Title: Arabidopsis thaliana PMEI7, Pectinesterase inhibitor 7

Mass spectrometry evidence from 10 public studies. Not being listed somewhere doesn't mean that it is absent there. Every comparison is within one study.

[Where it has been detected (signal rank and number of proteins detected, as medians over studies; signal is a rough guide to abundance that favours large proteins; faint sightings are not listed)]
seedling [no. 1700 of 5000 (4 studies, 1300 to 3000)]
root [no. 3800 of 7300 (2 studies, 3700 to 3900)]

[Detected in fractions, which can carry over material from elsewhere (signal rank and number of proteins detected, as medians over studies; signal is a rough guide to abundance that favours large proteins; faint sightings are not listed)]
hypocotyl, cytosol [no. 390 of 2900 (1 study)]

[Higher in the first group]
imbibed (48 h) vs after-ripened seeds, monosomal fraction, in seeds of Arabidopsis thaliana accession Col-0: quantified only in Col IM mono (n=3)
carbon starvation vs control with carbon, in Arabidopsis thaliana Col-0 plants: 2.5-fold (n=4)

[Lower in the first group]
cold acclimation vs non-acclimated, in apoplastic cell wall-associated proteins extracted with CaCl2 from rosettes of Arabidopsis thaliana accession Col-0: 2.4-fold (n=4)
Cvi-0 vs Col-0, imbibed seeds, monosomal fraction, in seeds of Arabidopsis thaliana accession Cvi-0 vs seeds of Arabidopsis thaliana accession Col-0: 11-fold (n=3)
12 h white light vs 0 h (etiolated), in whole seedlings of Arabidopsis thaliana Col-0 grown 3 days in the dark: 1.9-fold (n=3)
24 h white light vs 0 h (etiolated), in whole seedlings of Arabidopsis thaliana Col-0 grown 3 days in the dark: 3.1-fold (n=3)
48 h white light vs 0 h (etiolated), in whole seedlings of Arabidopsis thaliana Col-0 grown 3 days in the dark: 6.3-fold (n=3)
72 h white light vs 0 h (etiolated), in whole seedlings of Arabidopsis thaliana Col-0 grown 3 days in the dark: 7.5-fold (n=3)
96 h white light vs 0 h (etiolated), in whole seedlings of Arabidopsis thaliana Col-0 grown 3 days in the dark: 9.1-fold (n=3)
nitrogen starvation vs control with nitrogen, in atg8 nine-gene mutant, in Arabidopsis thaliana plants: 1.7-fold (n=4)